Title: HexCer 18:0;O2/24:2;O

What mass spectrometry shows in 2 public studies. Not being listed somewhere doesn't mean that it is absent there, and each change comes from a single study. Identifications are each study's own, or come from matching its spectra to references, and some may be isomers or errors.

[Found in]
brain (Mesocricetus auratus): 1 study
liver (Mus musculus): 1 study
brain (Mus musculus): 1 study